== Atl3 Atlastin-3, Mus musculus (entries 1 to 210 of 421) ==

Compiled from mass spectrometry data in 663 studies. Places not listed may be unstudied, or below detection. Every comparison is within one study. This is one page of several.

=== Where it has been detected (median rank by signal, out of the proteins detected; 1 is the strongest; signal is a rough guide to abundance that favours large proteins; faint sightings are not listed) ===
• mini-oocytes	no. 190 of 6000 (1 study)
• superior mesenteric artery	no. 160 of 2400 (1 study)
• gonadal white adipocytes	no. 300 of 7600 (1 study)
• cortical astrocytes	no. 280 of 6500 (1 study)
• CLU177 cells	no. 270 of 4100 (1 study)
• lymph node fibroblastic reticular cells	no. 240 of 2800 (1 study)
• KPK cells	no. 300 of 3700 (1 study)
• cerebral microvessels	no. 240 of 2300 (1 study)
• glomerular endothelial cells	no. 320 of 4000 (1 study)
• epididymal white adipose tissue	no. 380 of 4800 (5 studies, 310 to 1000)
• alveolar type 2 cells	no. 350 of 3700 (1 study)
• EpH4 cells	no. 260 of 1800 (1 study)
• middle cerebral artery	no. 200 of 1100 (1 study)
• liver endothelial cells	no. 400 of 4100 (1 study)
• KP-1 cells	no. 380 of 3600 (1 study)
• fibroblasts	no. 530 of 6400 (2 studies, 460 to 600)
• thoracic aorta	no. 660 of 7900 (1 study)
• nucleus pulposus	no. 490 of 4300 (1 study)
• forebrain	no. 660 of 7600 (1 study)
• liver-recruited macrophages	no. 520 of 4600 (1 study)
• lung fibroblasts	no. 650 of 7100 (1 study)
• brain endothelial cells	no. 520 of 4300 (5 studies, 410 to 790)
• peritoneal mast cells	no. 540 of 4700 (1 study)
• IMG microglial cells	no. 710 of 7700 (2 studies, 310 to 1100)
• tenocytes	no. 640 of 6200 (1 study)
• pericytes	no. 580 of 5000 (1 study)
• skin fibroblasts	no. 610 of 5400 (1 study)
• bEnd.3 cells	no. 610 of 5300 (2 studies, 350 to 870)
• adipose tissue	no. 680 of 6500 (1 study)
• aortic root	no. 440 of 2400 (1 study)
• lymph node T cells	no. 750 of 7000 (1 study)
• calvarial osteoblasts	no. 630 of 4800 (1 study)
• MutuDC cells	no. 740 of 6400 (1 study)
• hematopoietic progenitor cells	no. 750 of 6600 (1 study)
• preosteoclasts	no. 690 of 5600 (1 study)
• full-grown oocytes	no. 530 of 3200 (2 studies, 340 to 710)
• mesangial cells	no. 570 of 3500 (1 study)
• glomeruli	no. 960 of 9700 (1 study)
• subcutaneous adipose tissue	no. 790 of 6200 (2 studies, 300 to 1300)
• NCU10K cells	no. 600 of 3600 (1 study)
• Ba/F3 cells	no. 710 of 4900 (3 studies, 490 to 720)
• aorta	no. 530 of 2800 (6 studies, 330 to 1000)
• spinal cord neural stem cells	no. 750 of 5400 (1 study)
• pulmonary artery smooth muscle cells	no. 490 of 2200 (1 study)
• visceral adipose tissue	no. 840 of 6300 (2 studies, 300 to 1400)
• NIH-3T3 cells	no. 710 of 4600 (8 studies, middle half 610 to 1000)
• TtT/GF cells	no. 470 of 2000 (1 study)
• small mesenteric artery	no. 350 of 1100 (1 study)
• spinal cord macrophages	no. 980 of 8400 (1 study)
• Y1 cells	no. 640 of 3400 (1 study)
• GT1-7 cells	no. 670 of 3700 (1 study)
• aortic arch	no. 490 of 1900 (2 studies, 240 to 730)
• dorsal root ganglion	no. 990 of 7900 (3 studies, 460 to 1200)
• pancreatic cancer cells	no. 950 of 7100 (1 study)
• NSC-34 cells	no. 910 of 6300 (1 study)
• colon (Mus musculus with Citrobacter rodentium)	no. 790 of 4700 (1 study)
• ovary	no. 970 of 6900 (2 studies, 610 to 1300)
• brown adipose tissue	no. 720 of 3800 (12 studies, middle half 620 to 860)
• trachea	no. 420 of 1300 (1 study)
• bone marrow inflammatory monocytes	no. 960 of 6700 (1 study)
• subcutaneous white adipose tissue	no. 950 of 6100 (3 studies, 600 to 1700)
• gastric epithelial cells	no. 810 of 4400 (1 study)
• cortical thymic epithelial cells	no. 670 of 2900 (1 study)
• distal colon	no. 950 of 6000 (1 study)
• proximal colon	no. 960 of 5900 (1 study)
• N9 microglia	no. 990 of 6300 (1 study)
• glomerulus	no. 810 of 4200 (3 studies, 640 to 2300)
• 2-cell embryo	no. 540 of 1800 (2 studies, 360 to 730)
• macrophages	no. 950 of 5500 (2 studies, 520 to 1400)
• sperm	no. 840 of 4200 (3 studies, 680 to 960)
• small cell lung cancer cells	no. 980 of 5700 (1 study)
• colon epithelial cells	no. 900 of 4700 (5 studies, 750 to 1100)
• lung	no. 930 of 5000 (21 studies, middle half 620 to 1200)
• preCFU-E bone marrow progenitors	no. 880 of 4400 (1 study)
• embryonic fibroblasts	no. 930 of 5000 (25 studies, middle half 620 to 1300)
• MIN6 cells	no. 990 of 5600 (2 studies, 400 to 1600)
• hepatocytes	no. 930 of 4900 (4 studies, 660 to 1500)
• hepatoma cells	no. 1200 of 8600 (1 study)
• paw skin	no. 1100 of 6900 (2 studies, 1000 to 1200)
• AML12 cells	no. 860 of 4100 (3 studies, 700 to 1200)
• leukemia stem cells	no. 1100 of 6100 (2 studies, 1000 to 1100)
• activated T cells	no. 650 of 2300 (1 study)
• preMegE bone marrow progenitors	no. 900 of 4200 (1 study)
• podocytes	no. 1000 of 5500 (2 studies, 480 to 1600)
• mast cells	no. 1100 of 6600 (1 study)
• cultured microglia	no. 1200 of 7000 (1 study)
• AML cells	no. 1100 of 5600 (1 study)
• ileum	no. 1100 of 6100 (1 study)
• oocytes and preimplantation embryos	no. 720 of 2600 (1 study)
• Hoxb8-derived macrophages	no. 1000 of 5100 (2 studies, 640 to 1400)
• ML-1 cells	no. 1200 of 7000 (1 study)
• B16-F10 cells	no. 1200 of 7400 (1 study)
• lung tumor	no. 1000 of 5000 (2 studies, 890 to 1200)
• pancreatic islets	no. 1100 of 5700 (6 studies, 490 to 1200)
• 3T3-L1 adipocytes	no. 800 of 3000 (1 study)
• blood basophils	no. 900 of 3700 (1 study)
• kidney glomerulus	no. 1400 of 8800 (1 study)
• muscle stem cells	no. 1100 of 5900 (2 studies, 700 to 1600)
• sciatic nerve	no. 1200 of 6700 (4 studies, 610 to 1600)
• bone marrow neutrophils	no. 960 of 4000 (3 studies, 820 to 2100)
• LLC cells	no. 1100 of 5500 (1 study)
• liver	no. 1000 of 4800 (87 studies, middle half 800 to 1400)
• E0771 cells	no. 1200 of 6000 (1 study)
• gonadal white adipose tissue	no. 500 of 1000 (1 study)
• 4-cell embryo	no. 690 of 2000 (3 studies, 370 to 2200)
• cardiac outflow tract	no. 1200 of 6200 (1 study)
• cytotoxic T cells	no. 1300 of 6600 (5 studies, 1200 to 1600)
• natural killer cells	no. 1000 of 4600 (2 studies, 970 to 1100)
• pancreas	no. 1300 of 7000 (3 studies, 1000 to 1400)
• spleen	no. 1200 of 6300 (12 studies, middle half 990 to 1700)
• 1-cell embryo	no. 700 of 2000 (2 studies, 530 to 870)
• oocytes	no. 710 of 2000 (7 studies, 270 to 1700)
• Hoxb8-derived neutrophils	no. 980 of 3900 (1 study)
• alveolar macrophages	no. 990 of 4000 (1 study)
• kidney medullary cells	no. 1000 of 4200 (1 study)
• osteoclasts	no. 930 of 3400 (1 study)
• intestinal smooth muscle	no. 490 of 960 (1 study)
• lineage-negative bone marrow cells	no. 1000 of 4000 (1 study)
• LM3 cells	no. 1200 of 5800 (1 study)
• cardiac endothelial cells	no. 750 of 2100 (1 study)
• bone marrow-derived macrophages	no. 1100 of 4300 (12 studies, middle half 920 to 1300)
• blood progenitor cells	no. 1500 of 8300 (1 study)
• bone marrow-derived dendritic cells	no. 880 of 2900 (2 studies, 870 to 880)
• bone marrow-derived dendritic cells (Mus musculus with Murine coronavirus)	no. 840 of 2600 (1 study)
• T cells	no. 1300 of 6100 (3 studies, 730 to 1400)
• bone marrow monocytes	no. 1100 of 4100 (1 study)
• spleen B cells	no. 1300 of 5900 (2 studies, 1200 to 1300)
• peritoneal exudate cells	no. 1200 of 4700 (1 study)
• Hoxb8 progenitor cells	no. 1200 of 4800 (1 study)
• embryo head	no. 1400 of 7400 (1 study)
• activated B cells	no. 1500 of 7800 (2 studies)
• forepaw	no. 1000 of 3500 (1 study)
• liver sinusoidal endothelial cells	no. 1400 of 6500 (1 study)
• intestinal organoids	no. 1100 of 4600 (3 studies, 1100 to 2200)
• cecum	no. 1100 of 4200 (1 study)
• skin	no. 880 of 2600 (4 studies, 700 to 1000)
• thymus	no. 1500 of 7800 (3 studies, 960 to 1900)
• colon	no. 1000 of 3300 (12 studies, middle half 830 to 1300)
• T-cell blasts	no. 1100 of 4100 (1 study)
• reticulocytes	no. 810 of 2000 (1 study)
• testis	no. 1300 of 5200 (9 studies, middle half 1000 to 1600)
• peritoneal macrophages	no. 1500 of 6800 (1 study)
• colon epithelium (Mus musculus with Citrobacter rodentium)	no. 1500 of 6300 (1 study)
• 8-cell embryo	no. 900 of 2400 (3 studies, 800 to 2700)
• diaphragm	no. 1500 of 6100 (1 study)
• CD4+ T cells	no. 1600 of 7100 (7 studies, 1100 to 2000)
• gonadal adipose tissue	no. 1500 of 6400 (1 study)
• back skin	no. 1100 of 3600 (1 study)
• submandibular gland	no. 1200 of 3900 (1 study)
• Th2 cells	no. 1600 of 7200 (2 studies, 1500 to 1700)
• splenic red pulp macrophages	no. 1500 of 6400 (1 study)
• reprogrammed hepatocytes	no. 1200 of 3800 (1 study)
• CD8+ T cells	no. 1600 of 6500 (14 studies, middle half 1300 to 2100)
• B cells	no. 1500 of 6000 (3 studies, 960 to 2800)
• LSK hematopoietic stem and progenitor cells	no. 750 of 1500 (1 study)
• granulosa cells	no. 1100 of 3200 (1 study)
• C2C12 cells	no. 1500 of 6100 (2 studies, 1100 to 1900)
• muscle	no. 1200 of 3500 (2 studies, 770 to 1500)
• lung adenocarcinoma cells	no. 1500 of 5500 (1 study)
• germinal vesicle oocytes	no. 1200 of 3800 (2 studies, 890 to 1500)
• tendon	no. 1100 of 3000 (2 studies, 850 to 1300)
• BV-2 cells	no. 1600 of 6000 (5 studies, 1300 to 3600)
• primary hepatocytes	no. 1400 of 4900 (2 studies, 1300 to 1500)
• B16 cells	no. 1500 of 5600 (1 study)
• circle of Willis	no. 1300 of 4000 (1 study)
• Paneth cells (Mus musculus with Salmonella enterica)	no. 1400 of 4600 (1 study)
• MEF cells	no. 1500 of 5100 (1 study)
• naive CD8+ T cells	no. 1400 of 4700 (2 studies, 860 to 2000)
• bone marrow pro/pre-B cells	no. 1300 of 4200 (1 study)
• activated splenocytes	no. 1500 of 5000 (1 study)
• kidney	no. 1500 of 5100 (24 studies, middle half 1200 to 1600)
• thalamus	no. 2000 of 8800 (1 study)
• bone marrow	no. 1400 of 4400 (4 studies, 630 to 3500)
• prostate	no. 1200 of 3100 (2 studies, 1100 to 1200)
• stomach	no. 1800 of 7700 (3 studies, 730 to 1900)
• astrocytes	no. 1800 of 6800 (2 studies, 1700 to 1800)
• bone marrow-derived macrophages (Mus musculus with Mycobacterium avium)	no. 990 of 2100 (1 study)
• naive CD4+ T cells	no. 1300 of 3800 (3 studies, 1200 to 1400)
• microglia	no. 1600 of 5600 (10 studies, middle half 1200 to 1800)
• MH22a cells	no. 1700 of 6300 (1 study)
• sublingual gland	no. 1300 of 3900 (1 study)
• Paneth cells	no. 1500 of 4600 (1 study)
• Hoxb8-FL cells	no. 1100 of 2600 (1 study)
• activated CD4+ T cells	no. 1500 of 4600 (2 studies)
• lung tumor-derived cells	no. 960 of 1800 (1 study)
• spermatocytes	no. 1900 of 7000 (1 study)
• MII oocytes	no. 1600 of 5200 (3 studies, 410 to 2200)
• metaphase II oocytes	no. 930 of 1600 (1 study)
• cornea	no. 770 of 1100 (1 study)
• immortalized macrophages	no. 1600 of 4900 (1 study)
• Hepa 1-6 cells	no. 1800 of 6100 (2 studies)
• RAW264.7 cells (Mus musculus with Streptococcus suis)	no. 1200 of 2800 (1 study)
• MPC3 cells	no. 1200 of 2500 (1 study)
• intestine	no. 1800 of 6000 (4 studies, 1500 to 2500)
• blastocyst	no. 1500 of 4200 (1 study)
• iKras PDAC cells	no. 1700 of 5100 (1 study)
• pre-B cells	no. 1400 of 3100 (1 study)
• intestinal epithelial cells	no. 2100 of 7300 (1 study)
• spinal cord stem cell cultures	no. 1700 of 4900 (1 study)
• Th17 cells	no. 1700 of 4600 (2 studies, 1200 to 2200)
• dorsal root ganglion macrophages	no. 1100 of 1900 (1 study)
• late 2-cell embryo	no. 1800 of 5200 (2 studies, 1400 to 2300)
• lacrimal gland	no. 980 of 1500 (1 study)
• striatum	no. 2000 of 6100 (6 studies, 1300 to 3200)
• back skin dermis	no. 1100 of 1900 (1 study)
• Neuro-2a cells	no. 2200 of 6900 (3 studies, 2100 to 2400)
• ear dermis	no. 1200 of 2000 (1 study)
• blood myeloid cells	no. 2000 of 6000 (1 study)
• marginal zone B cells	no. 1900 of 4900 (1 study)
• splenic marginal zone B cells	no. 1900 of 4900 (1 study)